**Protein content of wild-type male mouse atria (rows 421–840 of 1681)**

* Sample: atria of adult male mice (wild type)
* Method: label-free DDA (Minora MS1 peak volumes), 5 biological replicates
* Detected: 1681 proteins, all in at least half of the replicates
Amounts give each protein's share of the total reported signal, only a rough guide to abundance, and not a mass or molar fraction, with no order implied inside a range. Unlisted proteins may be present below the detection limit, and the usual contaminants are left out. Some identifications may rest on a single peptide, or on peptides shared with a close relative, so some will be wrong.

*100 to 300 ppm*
* Acyp2 (Acylphosphatase-2)
* Atpaf1 (ATP synthase mitochondrial F1 complex assembly factor 1)
* Bckdha (2-oxoisovalerate dehydrogenase subunit alpha, mitochondrial)
* C1qbp (Complement component 1 Q subcomponent-binding protein, mitochondrial)
* Camk2d (Calcium/calmodulin-dependent protein kinase type II subunit delta)
* Crat (Carnitine O-acetyltransferase)
* Dnaja2 (DnaJ homolog subfamily A member 2)
* Eif4a1 (Eukaryotic initiation factor 4A-I)
* Fn1 (Fibronectin)
* Gdi1 (Rab GDP dissociation inhibitor alpha)
* Gstm5 (Glutathione S-transferase Mu 5)
* Hspb2 (Heat shock protein beta-2)
* Ighg1 (Ig gamma-1 chain C region secreted form)
* Igkc (Immunoglobulin kappa constant)
* Itgb1 (Integrin beta-1)
* Lamb1 (Laminin subunit beta-1)
* Letm1 (Mitochondrial proton/calcium exchanger protein)
* Me3 (NADP-dependent malic enzyme, mitochondrial)
* Mecp2 (Methyl-CpG-binding protein 2)
* mt-Nd2 (NADH-ubiquinone oxidoreductase chain 2)
* Myo1c (Unconventional myosin-Ic)
* Nid2 (Nidogen-2)
* Pcbp1 (Poly(rC)-binding protein 1)
* Phb1 (Prohibitin 1)
* Ppp2r1a (Serine/threonine-protein phosphatase 2A 65 kDa regulatory subunit A alpha isoform)
* Rpl4 (Large ribosomal subunit protein uL4)
* Rpl7a-ps3 (Ribosomal protein L7A, pseudogene 3)
* Sgca (Alpha-sarcoglycan)
* Slc25a20 (Mitochondrial carnitine/acylcarnitine carrier protein)
* Tns1 (Tensin-1)
* Tubb5 (Tubulin beta-5 chain)

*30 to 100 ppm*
* Ablim1 (Actin-binding LIM protein 1)
* Acaa1a (3-ketoacyl-CoA thiolase A, peroxisomal)
* Acadsb (Short/branched chain specific acyl-CoA dehydrogenase, mitochondrial)
* Actr1a (Alpha-centractin)
* Actr3 (Actin-related protein 3)
* Acy3 (N-acyl-aromatic-L-amino acid amidohydrolase (carboxylate-forming))
* Adh1 (Alcohol dehydrogenase 1)
* Adh5 (Alcohol dehydrogenase class-3)
* Adssl1 (Adenylosuccinate synthetase isozyme 1)
* Ahcy (Adenosylhomocysteinase)
* Ahnak2 (AHNAK nucleoprotein 2)
* Ahsg (Alpha-2-HS-glycoprotein)
* Ak2 (Adenylate kinase 2, mitochondrial)
* Ak3 (GTP:AMP phosphotransferase AK3, mitochondrial)
* Akap12 (A-kinase anchor protein 12)
* Akr1a1 (Aldo-keto reductase family 1 member A1)
* Akr7a2 (Aflatoxin B1 aldehyde reductase member 2)
* Aldh1a1 (Aldehyde dehydrogenase 1A1)
* Aldh1l2 (Mitochondrial 10-formyltetrahydrofolate dehydrogenase)
* Aldh5a1 (Succinate-semialdehyde dehydrogenase, mitochondrial)
* Aldh7a1 (Alpha-aminoadipic semialdehyde dehydrogenase)
* Anp32a (Acidic leucine-rich nuclear phosphoprotein 32 family member A)
* Anpep (Aminopeptidase N)
* Anxa1 (Annexin A1)
* Ap1b1 (AP-1 complex subunit beta-1)
* Ap2b1 (AP-2 complex subunit beta)
* Apoa1 (Apolipoprotein A-I)
* Apobec2 (C->U-editing enzyme APOBEC-2)
* Aqp1 (Aquaporin-1)
* Arhgap1 (Rho GTPase-activating protein 1)
* Art3 (Ecto-ADP-ribosyltransferase 3)
* Asph (Aspartyl/asparaginyl beta-hydroxylase)
* Asrgl1 (Isoaspartyl peptidase/L-asparaginase)
* Atic (Bifunctional purine biosynthesis protein ATIC)
* Bcat2 (Branched-chain-amino-acid aminotransferase, mitochondrial)
* Bdh1 (D-beta-hydroxybutyrate dehydrogenase, mitochondrial)
* Bgn (Biglycan)
* Blvrb (Flavin reductase (NADPH))
* Bsg (Basigin)
* Ca2 (Carbonic anhydrase 2)
* Ca3 (Carbonic anhydrase 3)
* Cand1 (Cullin-associated NEDD8-dissociated protein 1)
* Cand2 (Cullin-associated NEDD8-dissociated protein 2)
* Cap2 (Adenylyl cyclase-associated protein 2)
* Capn2 (Calpain-2 catalytic subunit)
* Capza2 (F-actin-capping protein subunit alpha-2)
* Cavin4 (Caveolae-associated protein 4)
* Ccdc141 (Coiled-coil domain-containing protein 141)
* Ccn2 (CCN family member 2)
* Cct2 (T-complex protein 1 subunit beta)
* Cct3 (T-complex protein 1 subunit gamma)
* Cct4 (T-complex protein 1 subunit delta)
* Cct5 (T-complex protein 1 subunit epsilon)
* Cct6a (T-complex protein 1 subunit zeta)
* Cct7 (T-complex protein 1 subunit eta)
* Cd81 (CD81 antigen)
* Cdh2 (Cadherin-2)
* Cds2 (Phosphatidate cytidylyltransferase 2)
* Cfi (Complement factor I)
* Cfl2 (Cofilin-2)
* Ckap4 (Cytoskeleton-associated protein 4)
* Clic4 (Chloride intracellular channel protein 4)
* Cmya5 (Cardiomyopathy-associated protein 5)
* Cndp2 (Cytosolic non-specific dipeptidase)
* Col3a1 (Collagen alpha-1(III) chain)
* Copa (Coatomer subunit alpha)
* Cox6a2 (Cytochrome c oxidase subunit 6A2, mitochondrial)
* Cpq (Carboxypeptidase Q)
* Cst3 (Cystatin-C)
* Ctnna1 (Catenin alpha-1)
* Ctsb (Cathepsin B)
* Dazap1 (DAZ associated protein 1, isoform CRA_b)
* Ddx1 (ATP-dependent RNA helicase DDX1)
* Ddx39b (Spliceosome RNA helicase Ddx39b)
* Ddx3x (ATP-dependent RNA helicase DDX3X)
* Dglucy (D-glutamate cyclase, mitochondrial)
* Dhrs4 (Dehydrogenase/reductase SDR family member 4)
* Dhrs7c (Dehydrogenase/reductase SDR family member 7C)
* Dnaja4 (DnaJ homolog subfamily A member 4)
* Dnpep (Aspartyl aminopeptidase)
* Dpysl3 (Dihydropyrimidinase-related protein 3)
* Dsg2 (Desmoglein-2)
* Dusp3 (Dual-specificity protein phosphatase 3)
* Dynll2 (Dynein light chain 2, cytoplasmic)
* Echdc3 (Enoyl-CoA hydratase domain-containing protein 3, mitochondrial)
* Eef1b (Elongation factor 1-beta)
* Eef1d (Eef1d protein)
* Efhd2 (EF-hand domain-containing protein D2)
* Eif1 (Eukaryotic translation initiation factor 1)
* Eif4a2 (Eukaryotic initiation factor 4A-II)
* Eif5a (Eukaryotic translation initiation factor 5A-1)
* Eprs1 (Bifunctional glutamate/proline--tRNA ligase)
* Esd (S-formylglutathione hydrolase)
* Ezr (Ezrin)
* Fabp1 (Fatty acid-binding protein, liver)
* Fahd2a (Oxaloacetate tautomerase Fahd2a, mitochondrial)
* Fhl1 (Four and a half LIM domains protein 1)
* Flna (Filamin-A)
* Fmo2 (Dimethylaniline monooxygenase [N-oxide-forming] 2)
* Fth1 (Ferritin heavy chain)
* Ftl1 (Ferritin)
* Gcdh (Glutaryl-CoA dehydrogenase, mitochondrial)
* Ggct (Gamma-glutamylcyclotransferase)
* Gja1 (Gap junction alpha-1 protein)
* Glo1 (Lactoylglutathione lyase)
* Gm10020 (Ribosomal protein L15)
* Gm10036 (Predicted gene 10036)
* Gm11273 (Cytochrome c oxidase subunit 5B, mitochondrial)
* Gm20431 (Predicted gene 20431)
* Gnao1 (Guanine nucleotide-binding protein G(o) subunit alpha)
* Gnb2 (Guanine nucleotide-binding protein G(I)/G(S)/G(T) subunit beta-2)
* Gpc1 (Glypican-1)
* Grhpr (Glyoxylate reductase/hydroxypyruvate reductase)
* Gyg (Glycogenin)
* Gys1 (Glycogen [starch] synthase, muscle)
* H2ax (Histone H2AX)
* H3-5 (Histone H3.3C)
* Hccs (Holocytochrome c-type synthase)
* Hdhd2 (Haloacid dehalogenase-like hydrolase domain-containing protein 2)
* Hint1 (Adenosine 5'-monophosphoramidase HINT1)
* Hk2 (Hexokinase-2)
* Hmgb1 (High mobility group protein B1)
* Hnrnpa1 (Heterogeneous nuclear ribonucleoprotein A1)
* Hnrnpd (Heterogeneous nuclear ribonucleoprotein D0)
* Hnrnpf (Heterogeneous nuclear ribonucleoprotein F)
* Hnrnph2 (Heterogeneous nuclear ribonucleoprotein H2)
* Hnrnpl (Heterogeneous nuclear ribonucleoprotein L)
* Hnrnpm (Heterogeneous nuclear ribonucleoprotein M)
* Hpdl (4-hydroxyphenylpyruvate dioxygenase-like protein)
* Hsd17b8 ((3R)-3-hydroxyacyl-CoA dehydrogenase)
* Hsdl2 (Hydroxysteroid dehydrogenase-like protein 2)
* Hspb7 (Heat shock protein beta-7)
* Iars2 (Isoleucine--tRNA ligase, mitochondrial)
* Idh1 (Isocitrate dehydrogenase [NADP] cytoplasmic)
* Ighm (Ig mu chain C region)
* Ighv1-81 (Immunoglobulin heavy variable 1-81)
* Impa1 (Inositol-1-monophosphatase)
* Inmt (Indolethylamine N-methyltransferase)
* Ipo5 (Importin-5)
* Isoc1 (Isochorismatase domain-containing protein 1)
* Itga7 (Integrin alpha-7)
* Itih1 (Inter-alpha-trypsin inhibitor heavy chain H1)
* Jph2 (Junctophilin-2)
* Kif5b (Kinesin-1 heavy chain)
* Klhl41 (Kelch-like protein 41)
* Lama3 (Laminin subunit alpha-3)
* Lama4 (Laminin subunit alpha-4)
* Lama5 (Laminin subunit alpha-5)
* Lap3 (Cytosol aminopeptidase)
* Lgals1 (Galectin-1)
* Lmnb1 (Lamin-B1)
* Lnpep (Leucyl-cystinyl aminopeptidase)
* Macrod1 (ADP-ribose glycohydrolase MACROD1)
* Macroh2a1 (Core histone macro-H2A.1)
* Mfap4 (Microfibril-associated glycoprotein 4)
* Mfn1 (Mitofusin-1)
* Micos13 (MICOS complex subunit MIC13)
* Mlec (Malectin)
* Mmut (Methylmalonyl-CoA mutase, mitochondrial)
* Msra (Mitochondrial peptide methionine sulfoxide reductase)
* Mt-Cyb (Cytochrome b)
* Mtap (S-methyl-5'-thioadenosine phosphorylase)
* Mtatp6 (ATP synthase F(0) complex subunit a)
* Mtatp8 (ATP synthase F(0) complex subunit 8)
* Myh14 (Myosin-14)
* Myh3 (Myosin-3)
* Myh4 (Myosin-4)
* Myl1 (Myosin light chain 1/3, skeletal muscle isoform)
* Myl12b (Myosin regulatory light chain 12B)
* Nampt (Nicotinamide phosphoribosyltransferase)
* Nap1l4 (Nap1l4 protein)
* Naxd (ATP-dependent (S)-NAD(P)H-hydrate dehydratase)
* Naxe (NAD(P)H-hydrate epimerase)
* Nceh1 (Neutral cholesterol ester hydrolase 1)
* Ncl (Nucleolin)
* Ndufa1 (NADH dehydrogenase [ubiquinone] 1 alpha subcomplex subunit 1)
* Ndufa3 (NADH dehydrogenase [ubiquinone] 1 alpha subcomplex subunit 3)
* Ndufb6 (NADH dehydrogenase [ubiquinone] 1 beta subcomplex subunit 6)
* Ndufc2 (NADH dehydrogenase [ubiquinone] 1 subunit C2)
* Ndufs6 (NADH dehydrogenase [ubiquinone] iron-sulfur protein 6, mitochondrial)
* Ndufs8 (NADH dehydrogenase [ubiquinone] iron-sulfur protein 8, mitochondrial)
* Nexn (Nexilin)
* Nhlrc2 (NHL repeat-containing protein 2)
* Nit2 (Omega-amidase NIT2)
* Nono (Non-POU domain-containing octamer-binding protein)
* Nqo2 (Ribosyldihydronicotinamide dehydrogenase [quinone])
* Ogn (Mimecan)
* Ola1 (Obg-like ATPase 1)
* Pa2g4 (Proliferation-associated 2G4)
* Pacsin3 (Protein kinase C and casein kinase II substrate protein 3)
* Paics (Bifunctional phosphoribosylaminoimidazole carboxylase/phosphoribosylaminoimidazole succinocarboxamide synthetase)
* Palmd (Palmdelphin)
* Pcmt1 (Protein-L-isoaspartate O-methyltransferase)
* Pdcd6ip (Programmed cell death 6-interacting protein)
* Pdia6 (Protein disulfide-isomerase A6)
* Pdk1 ([Pyruvate dehydrogenase (acetyl-transferring)] kinase isozyme 1, mitochondrial)
* Pdk2 ([Pyruvate dehydrogenase (acetyl-transferring)] kinase isozyme 2, mitochondrial)
* Pfkl (ATP-dependent 6-phosphofructokinase, liver type)
* Pgd (6-phosphogluconate dehydrogenase, decarboxylating)
* Phpt1 (14 kDa phosphohistidine phosphatase)
* Picalm (Phosphatidylinositol-binding clathrin assembly protein)
* Plg (Plasminogen)
* Plpbp (Pyridoxal phosphate-binding protein)
* Pmpca (Mitochondrial-processing peptidase subunit alpha)
* Pnp (Purine nucleoside phosphorylase)
* Ppa1 (Inorganic pyrophosphatase)
* Ppa2 (Inorganic pyrophosphatase 2, mitochondrial)
* Ppif (Peptidyl-prolyl cis-trans isomerase F, mitochondrial)
* Ppp1r12b (Protein phosphatase 1 regulatory subunit)
* Ppp2ca (Serine/threonine-protein phosphatase 2A catalytic subunit alpha isoform)
* Ppp2r5a (Serine/threonine-protein phosphatase 2A 56 kDa regulatory subunit alpha isoform)
* Ppt1 (Palmitoyl-protein thioesterase 1)
* Prelp (Prolargin)
* Prkaca (cAMP-dependent protein kinase catalytic subunit alpha)
* Prkar1a (cAMP-dependent protein kinase type I-alpha regulatory subunit)
* Psma4 (Proteasome subunit alpha type-4)
* Psma7 (Proteasome subunit alpha type-7)
* Psmb1 (Proteasome subunit beta type-1)
* Psmb4 (Proteasome subunit beta type-4)
* Psmc1 (26S proteasome regulatory subunit 4)
* Psmc3 (26S proteasome regulatory subunit 6A)
* Psmc6 (26S proteasome regulatory subunit 10B)
* Psmd1 (26S proteasome non-ATPase regulatory subunit 1)
* Psmd11 (26S proteasome non-ATPase regulatory subunit 11)
* Psmd2 (26S proteasome non-ATPase regulatory subunit 2)
* Ptges2 (Prostaglandin E synthase 2)
* Ptges3 (Prostaglandin E synthase 3)
* Ptgr2 (Prostaglandin reductase 2)
* Ptpn11 (Tyrosine-protein phosphatase non-receptor type 11)
* Pura (Transcriptional activator protein Pur-alpha)
* Qdpr (Dihydropteridine reductase)
* Rab11b (Ras-related protein Rab-11B)
* Rab1b (Ras-related protein Rab-1B)
* Rab3a (Ras-related protein Rab-3A)
* Rab5a (Ras-related protein Rab-5A)
* Rab7a (Ras-related protein Rab-7a)
* Rac1 (RAS-related C3 botulinum substrate 1, isoform CRA_a)
* Rap1a (Ras-related protein Rap-1A)
* Rdx (Radixin)
* Rhoa (Transforming protein RhoA)
* Rpl10 (Large ribosomal subunit protein uL16)
* Rpl12 (Large ribosomal subunit protein uL11)
* Rpl13 (Large ribosomal subunit protein eL13)
* Rpl14 (Large ribosomal subunit protein eL14)
* Rpl21 (Large ribosomal subunit protein eL21)
* Rpl22 (Large ribosomal subunit protein eL22)
* Rpl23a-ps3 (Ribosomal protein L23A, pseudogene 3)
* Rpl27 (Large ribosomal subunit protein eL27)
* Rpl30 (Large ribosomal subunit protein eL30)
* Rpl35 (Large ribosomal subunit protein uL29)
* Rpl36 (Large ribosomal subunit protein eL36)
* Rpl5 (Large ribosomal subunit protein uL18)
* Rpl6 (Large ribosomal subunit protein eL6)
* Rpl7 (Large ribosomal subunit protein uL30)
* Rpl8 (Large ribosomal subunit protein uL2)
* Rpl9-ps6 (Ribosomal protein L9, pseudogene 6)
* Rpn1 (Dolichyl-diphosphooligosaccharide--protein glycosyltransferase subunit 1)
* Rpn2 (Dolichyl-diphosphooligosaccharide--protein glycosyltransferase subunit 2)
* Rps10 (Small ribosomal subunit protein eS10)
* Rps13 (Small ribosomal subunit protein uS15)
* Rps14 (Small ribosomal subunit protein uS11)
* Rps15a (Small ribosomal subunit protein uS8)
* Rps17 (Small ribosomal subunit protein eS17)
* Rps19 (40S ribosomal protein S19)
* Rps20 (Small ribosomal subunit protein uS10)
* Rps24 (Small ribosomal subunit protein eS24)
* Rps25 (Small ribosomal subunit protein eS25)
* Rps28 (Small ribosomal subunit protein eS28)
* Rps3a (Small ribosomal subunit protein eS1)
* Rps4x (Small ribosomal subunit protein eS4)
* Rps6 (Small ribosomal subunit protein eS6)
* Rps7 (Small ribosomal subunit protein eS7)
* Rps9 (Small ribosomal subunit protein uS4)
* Rpsa (Small ribosomal subunit protein uS2)
* Rras (Ras-related protein R-Ras)
* Rtn2 (Reticulon-2)
* Rtn3 (Reticulon-3)
* Sar1b (Small COPII coat GTPase SAR1B)
* Scp2 (Sterol carrier protein 2)
* Sdhd (Succinate dehydrogenase [ubiquinone] cytochrome b small subunit, mitochondrial)
* Sdr39u1 (Epimerase family protein SDR39U1)
* Sec22b (Vesicle-trafficking protein SEC22b)
* Sec31a (Protein transport protein Sec31A)
* Serpinb6b (NK13)
* Sgcb (Beta-sarcoglycan)
* Sgcd (Delta-sarcoglycan)
* Sgcg (Gamma-sarcoglycan)
* Sh3bgr (SH3 domain-binding glutamic acid-rich protein)
* Slc12a7 (Solute carrier family 12 member 7)
* Slc16a1 (Monocarboxylate transporter 1)
* Slc25a13 (Electrogenic aspartate/glutamate antiporter SLC25A13, mitochondrial)
* Slc27a1 (Long-chain fatty acid transport protein 1)
* Slc2a4 (Solute carrier family 2, facilitated glucose transporter member 4)
* Slc8a1 (Sodium/calcium exchanger 1)
* Smpx (Small muscular protein)
* Snta1 (Alpha-1-syntrophin)
* Sp3 (Transcription factor Sp3)
* Speg (Striated muscle-specific serine/threonine-protein kinase)
* Spr (Sepiapterin reductase)
* Sptb (Spectrin beta chain)
* Sqor (Sulfide:quinone oxidoreductase, mitochondrial)
* Stard10 (START domain-containing protein 10)
* Stat3 (Signal transducer and activator of transcription 3)
* Stip1 (Stress-induced-phosphoprotein 1)
* Stom (Stomatin)
* Surf4 (Surfeit locus protein 4)
* Syncrip (Heterogeneous nuclear ribonucleoprotein Q)
* Syne3 (Nesprin-3)
* Synpo2 (Synaptopodin-2)
* Taldo1 (Transaldolase)
* Tcp1 (T-complex protein 1 subunit alpha)
* Tgfbi (Transforming growth factor-beta-induced protein ig-h3)
* Timm44 (Mitochondrial import inner membrane translocase subunit TIM44)
* Tkt (Transketolase)
* Tmed10 (Transmembrane emp24 domain-containing protein 10)
* Tmem109 (Voltage-gated monoatomic cation channel TMEM109)
* Tmem14c (Transmembrane protein 14C)
* Tmem38a (Trimeric intracellular cation channel type A)
* Tmpo (Lamina-associated polypeptide 2, isoforms beta/delta/epsilon/gamma)
* Tpmt (Thiopurine S-methyltransferase)
* Tpp2 (Tripeptidyl-peptidase 2)
* Tppp3 (Tubulin polymerization-promoting protein family member 3)
* Tpt1 (Translationally-controlled tumor protein)
* Trap1 (Heat shock protein 75 kDa, mitochondrial)
* Tsfm (Elongation factor Ts, mitochondrial)
* Tubb2a (Tubulin beta-2A chain)
* Txn (Thioredoxin)
* Txnl1 (Thioredoxin-like protein 1)
* Ube2l3 (Ubiquitin-conjugating enzyme E2 L3)
* Ube2n (Ubiquitin-conjugating enzyme E2 N)
* Ugp2 (UTP--glucose-1-phosphate uridylyltransferase)
* Unc45b (Protein unc-45 homolog B)
* Uqcr11 (Cytochrome b-c1 complex subunit 10)
* Usp5 (Ubiquitin carboxyl-terminal hydrolase 5)
* Vapa (Vesicle-associated membrane protein-associated protein A)
* Vps26a (Vacuolar protein sorting-associated protein 26A)
* Vps35 (Vacuolar protein sorting-associated protein 35)
* Vwa8 (von Willebrand factor A domain-containing protein 8)
* Wdr93 (WD repeat-containing protein 93)
* Ywhah (14-3-3 protein eta)
* Zbed5 (SCAN domain containing 3)

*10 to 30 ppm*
* Abcb8 (Mitochondrial potassium channel ATP-binding subunit)
* Actr2 (Actin-related protein 2)
* Adprhl1 ([Protein ADP-ribosylarginine] hydrolase-like protein 1)
* Alad (Delta-aminolevulinic acid dehydratase)
* Ank2 (Ankyrin-2)
* Ap2a2 (AP-2 complex subunit alpha-2)
* Apip (Methylthioribulose-1-phosphate dehydratase)
* Apoe (Apolipoprotein E)
* Atad1 (Outer mitochondrial transmembrane helix translocase)
* Bcap31 (B-cell receptor-associated protein 31)
* Coq6 (Ubiquinone biosynthesis monooxygenase COQ6, mitochondrial)
* Cox5a (Cytochrome c oxidase subunit 5A, mitochondrial)
* Dag1 (Dystroglycan 1)
* Dbt (Lipoamide acyltransferase component of branched-chain alpha-keto acid dehydrogenase complex, mitochondrial)
* Dctn1 (Dynactin subunit 1)
* Elavl1 (ELAV-like protein 1)
* Fech (Ferrochelatase, mitochondrial)
* Gbe1 (1,4-alpha-glucan-branching enzyme)
* Glod4 (Glyoxalase domain-containing protein 4)
* Hnrnpul1 (Heterogeneous nuclear ribonucleoprotein U-like protein 1)
* Hspa1b (Heat shock 70 kDa protein 1B)
* Htra2 (Serine protease HTRA2, mitochondrial)
* Igha (Immunoglobulin heavy constant alpha)
* Igkv12-44 (Immunoglobulin kappa variable 12-44)
* Ilk (Scaffold protein ILK)
* Kyat1 (Kynurenine--oxoglutarate transaminase 1)
* Kyat3 (Kynurenine--oxoglutarate transaminase 3)
* Lims1 (LIM and senescent cell antigen-like-containing domain protein)
* Lpl (Lipoprotein lipase)
* Matr3 (Matrin-3)
* Mavs (Mitochondrial antiviral-signaling protein)
* Me1 (NADP-dependent malic enzyme)
* Msi2 (RNA-binding protein Musashi homolog 2)
* mt-Nd3 (NADH-ubiquinone oxidoreductase chain 3)
* Mtx2 (Metaxin-2)
* Npm1 (Nucleophosmin)
* Parvb (Beta-parvin)
* Pcbp2 (Poly(rC)-binding protein 2)
* Pitrm1 (Presequence protease, mitochondrial)
* Prkar2a (Protein kinase, cAMP dependent regulatory, type II alpha)
* Psmd3 (26S proteasome non-ATPase regulatory subunit 3)
* Ptgr3 (Prostaglandin reductase-3)
* Rab21 (Ras-related protein Rab-21)
* Rpl31 (60S ribosomal protein L31)
* Scrn2 (Secernin-2)
* Svil (Supervillin)
* Tpm2 (Tropomyosin beta chain)
* Vps29 (Vacuolar protein sorting-associated protein 29)